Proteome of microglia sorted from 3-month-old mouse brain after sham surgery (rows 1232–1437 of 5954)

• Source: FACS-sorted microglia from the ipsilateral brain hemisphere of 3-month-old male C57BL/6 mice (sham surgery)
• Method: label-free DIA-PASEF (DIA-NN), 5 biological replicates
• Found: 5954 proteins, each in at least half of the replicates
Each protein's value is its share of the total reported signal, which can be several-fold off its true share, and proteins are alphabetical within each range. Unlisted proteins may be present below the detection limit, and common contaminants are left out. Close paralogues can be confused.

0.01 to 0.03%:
symbol	description
Abat	4-aminobutyrate aminotransferase, mitochondrial
Acox3	Peroxisomal acyl-coenzyme A oxidase 3
Adprs	ADP-ribosylhydrolase ARH3
Ahctf1	Protein ELYS
Ahsa1	Activator of 90 kDa heat shock protein ATPase homolog 1
Aip	AH receptor-interacting protein
Akr1b7	Aldo-keto reductase family 1 member B7
Akr1c6	Estradiol 17 beta-dehydrogenase 5
Aldh3a2	Aldehyde dehydrogenase family 3 member A2
Aldh7a1	Alpha-aminoadipic semialdehyde dehydrogenase
Aldoc	Fructose-bisphosphate aldolase C
Ap1b1	AP-1 complex subunit beta-1
Ap2a2	AP-2 complex subunit alpha-2
Arf4	ADP-ribosylation factor 4
Arf5	ADP-ribosylation factor 5
Arf6	ADP-ribosylation factor 6
Arhgap17	Rho GTPase-activating protein 17
Arhgap27	Rho GTPase-activating protein 27
Atp1a3	Sodium/potassium-transporting ATPase subunit alpha-3
Atp1b3	Sodium/potassium-transporting ATPase subunit beta-3
Atp6v1c1	V-type proton ATPase subunit C 1
Atp6v1f	V-type proton ATPase subunit F
Blvrb	Flavin reductase (NADPH)
Brd4	Bromodomain-containing protein 4
Bzw1	eIF5-mimic protein 2
Camk2a	Calcium/calmodulin-dependent protein kinase type II subunit alpha
Cand1	Cullin-associated NEDD8-dissociated protein 1
Cbln1	Cerebellin-1
Cbr1	Carbonyl reductase [NADPH] 1
Ccdc90b	Coiled-coil domain-containing protein 90B, mitochondrial
Cct4	T-complex protein 1 subunit delta
Cdk13	Cyclin-dependent kinase 13
Cep43	Centrosomal protein 43
Cisd1	CDGSH iron-sulfur domain-containing protein 1
Cmpk2	UMP-CMP kinase 2, mitochondrial
Commd6	COMM domain-containing protein 6
Copb1	Coatomer subunit beta
Cpsf7	Cleavage and polyadenylation specificity factor subunit 7
Cse1l	Exportin-2
Csnk2a1	Casein kinase II subunit alpha
Cwc15	Spliceosome-associated protein CWC15 homolog
Cx3cl1	Fractalkine
Cyc1	Cytochrome c1, heme protein, mitochondrial
Ddah2	Putative hydrolase DDAH2
Ddrgk1	DDRGK domain-containing protein 1
Ddx46	Probable ATP-dependent RNA helicase DDX46
Dnajb1	DnaJ homolog subfamily B member 1
Dnajb6	DnaJ homolog subfamily B member 6
Dnajc3	DnaJ homolog subfamily C member 3
Dnm1	Dynamin-1
Dnm3	Dynamin-3
Dok1	Docking protein 1
Dync1i2	Cytoplasmic dynein 1 intermediate chain 2
Ecscr	Endothelial cell-specific chemotaxis regulator
Edf1	Endothelial differentiation-related factor 1
Eif2s3x	Eukaryotic translation initiation factor 2 subunit 3, X-linked
Eif3k	Eukaryotic translation initiation factor 3 subunit K
Enoph1	Enolase-phosphatase E1
Erap1	Endoplasmic reticulum aminopeptidase 1
Erp44	Endoplasmic reticulum resident protein 44
Etfdh	Electron transfer flavoprotein-ubiquinone oxidoreductase, mitochondrial
Exosc5	Exosome complex component RRP46
Fam3c	Protein FAM3C
Farsb	Phenylalanine--tRNA ligase beta subunit
Fkbp4	Peptidyl-prolyl cis-trans isomerase FKBP4
Fmnl1	Formin-like protein 1
Gatad2b	Transcriptional repressor p66-beta
Gdi1	Rab GDP dissociation inhibitor alpha
Gmpr2	GMP reductase 2
Gnaq	Guanine nucleotide-binding protein G(q) subunit alpha
Gorasp2	Golgi reassembly-stacking protein 2
Gosr2	Golgi SNAP receptor complex member 2
Gpld1	Phosphatidylinositol-glycan-specific phospholipase D
Gps1	COP9 signalosome complex subunit 1
Gpsm3	G-protein-signaling modulator 3
Gpx1	Glutathione peroxidase 1
Gspt1	Eukaryotic peptide chain release factor GTP-binding subunit ERF3A
Gsto1	Glutathione S-transferase omega-1
Hck	Tyrosine-protein kinase HCK
Hibadh	3-hydroxyisobutyrate dehydrogenase, mitochondrial
Hk1	Hexokinase-1
Hk3	Hexokinase-3
Hnmt	Histamine N-methyltransferase
Hs1bp3	HCLS1-binding protein 3
Hspa1a	Heat shock 70 kDa protein 1A
Idh3b	Isocitrate dehydrogenase [NAD] subunit, mitochondrial
Inip	SOSS complex subunit C
Kpna6	Importin subunit alpha-7
Lactb	Serine beta-lactamase-like protein LACTB, mitochondrial
Lsm4	U6 snRNA-associated Sm-like protein LSm4
Lypla2	Acyl-protein thioesterase 2
Map1lc3b	Microtubule-associated protein 1 light chain 3 beta
Mia2	Melanoma inhibitory activity protein 2
Mmab	Corrinoid adenosyltransferase MMAB
Mpp1	55 kDa erythrocyte membrane protein
Mycbp	c-Myc-binding protein
Napg	Gamma-soluble NSF attachment protein
Ncf2	Neutrophil cytosol factor 2
Nck1	SH2/SH3 adapter protein Nck1
Ncstn	Nicastrin
Ndufa12	NADH dehydrogenase [ubiquinone] 1 alpha subcomplex subunit 12
Ndufa7	NADH dehydrogenase [ubiquinone] 1 alpha subcomplex subunit 7
Ndufa8	NADH dehydrogenase [ubiquinone] 1 alpha subcomplex subunit 8
Ndufab1	Acyl carrier protein, mitochondrial
Ndufb1	NADH dehydrogenase [ubiquinone] 1 beta subcomplex subunit 1
Nfu1	NFU1 iron-sulfur cluster scaffold homolog, mitochondrial
Nfyc	Nuclear transcription factor Y subunit gamma
Nomo1	BOS complex subunit NOMO1
Nop10	H/ACA ribonucleoprotein complex subunit 3
Nucb2	Nucleobindin-2
Nup35	Nucleoporin NUP35
Nup54	Nuclear pore complex protein Nup54
Nup98	Nuclear pore complex protein Nup98-Nup96
Ostc	Oligosaccharyltransferase complex subunit OSTC
Pabpc4	Polyadenylate-binding protein
Paics	Bifunctional phosphoribosylaminoimidazole carboxylase/phosphoribosylaminoimidazole succinocarboxamide synthetase
Pald1	Paladin
Pcca	Propionyl-CoA carboxylase alpha chain, mitochondrial
Pck2	Phosphoenolpyruvate carboxykinase [GTP], mitochondrial
Pdlim4	PDZ and LIM domain protein 4
Pef1	Peflin
Pfdn4	Prefoldin subunit 4
Pgrmc2	Membrane-associated progesterone receptor component 2
Pitpnb	Phosphatidylinositol transfer protein beta isoform
Plcb3	1-phosphatidylinositol 4,5-bisphosphate phosphodiesterase beta-3
Plxnb2	Plexin-B2
Pmm2	Phosphomannomutase 2
Pnkp	Bifunctional polynucleotide phosphatase/kinase
Pnn	Pinin
Polr2d	DNA-directed RNA polymerase II subunit RPB4
Polr2h	DNA-directed RNA polymerases I, II, and III subunit RPABC3
Pou2f2	POU domain, class 2, transcription factor 2
Prkar2a	cAMP-dependent protein kinase type II-alpha regulatory subunit
Prmt1	Protein arginine N-methyltransferase 1
Prpf4	U4/U6 small nuclear ribonucleoprotein Prp4
Psmc3	26S proteasome regulatory subunit 6A
Psmc4	26S proteasome regulatory subunit 6B
Psmd7	26S proteasome non-ATPase regulatory subunit 7
Pts	6-pyruvoyl tetrahydrobiopterin synthase
Pygb	Glycogen phosphorylase, brain form
Qrich1	Transcriptional regulator QRICH1
Rab6b	Ras-related protein Rab-6B
Rbm10	RNA-binding protein 10
Rida	2-iminobutanoate/2-iminopropanoate deaminase
Rnps1	RNA-binding protein with serine-rich domain 1
Rpl10a	Large ribosomal subunit protein uL1
Rpl23	Large ribosomal subunit protein uL14
Rpl34	Large ribosomal subunit protein eL34
Rragc	Ras-related GTP-binding protein C
Rwdd1	RWD domain-containing protein 1
Sars1	Serine--tRNA ligase, cytoplasmic
Sart3	Spliceosome associated factor 3, U4/U6 recycling protein
Sec11a	Signal peptidase complex catalytic subunit SEC11A
Sec22b	Vesicle-trafficking protein SEC22b
Sf3b5	Splicing factor 3B subunit 5
Sfxn3	Sideroflexin-3
Sgsh	Heparan N-sulfatase
Sgta	Small glutamine-rich tetratricopeptide repeat-containing protein alpha
Smarcb1	SWI/SNF-related matrix-associated actin-dependent regulator of chromatin subfamily B member 1
Snap29	Synaptosomal-associated protein 29
Snrnp40	U5 small nuclear ribonucleoprotein 40 kDa protein
Snx18	Sorting nexin-18
Specc1	Cytospin-B
Srp54	Signal recognition particle subunit SRP54
Ssbp2	Single-stranded DNA-binding protein 2
Stag2	Cohesin subunit SA-2
Stat1	Signal transducer and activator of transcription 1
Stk24	Serine/threonine-protein kinase 24
Stk4	Serine/threonine-protein kinase 4
Stt3a	Dolichyl-diphosphooligosaccharide--protein glycosyltransferase subunit STT3A
Tbl1xr1	F-box-like/WD repeat-containing protein TBL1XR1
Tbxas1	Thromboxane-A synthase
Tcirg1	V-type proton ATPase subunit a
Tcp1	T-complex protein 1 subunit alpha
Thoc6	THO complex subunit 6 homolog
Thop1	Thimet oligopeptidase
Timm8a1	Mitochondrial import inner membrane translocase subunit Tim8 A
Tiprl	TIP41-like protein
Tlr3	Toll-like receptor 3
Tmem43	Transmembrane protein 43
Tollip	Toll-interacting protein
Tom1	Target of Myb1 membrane trafficking protein
Tomm34	Mitochondrial import receptor subunit TOM34
Tsg101	Tumor susceptibility gene 101 protein
Tsn	Translin
Twf1	Twinfilin-1
Txnl4a	Thioredoxin-like protein 4A
U2surp	U2 snRNP-associated SURP motif-containing protein
Ube2j1	Ubiquitin-conjugating enzyme E2 J1
Ube2m	NEDD8-conjugating enzyme Ubc12
Ubtf	Nucleolar transcription factor 1
Ufd1	Ubiquitin recognition factor in ER-associated degradation protein 1
Ugp2	UTP--glucose-1-phosphate uridylyltransferase
Ugt1a7	UDP-glucuronosyltransferase 1A7
Uqcrq	Cytochrome b-c1 complex subunit 8
Vps11	Vacuolar protein sorting-associated protein 11 homolog
Vps4b	Vacuolar protein sorting-associated protein 4B
Wars1	Tryptophan--tRNA ligase, cytoplasmic
Wbp11	WW domain-binding protein 11
Wdr5	WD repeat-containing protein 5
Xpo1	Exportin-1
Xrn2	5'-3' exoribonuclease 2
Ythdf2	YTH domain-containing family protein 2
Ythdf3	YTH domain-containing family protein 3
Zeb2	Zinc finger E-box-binding homeobox 2
Znf385a	Zinc finger protein 385A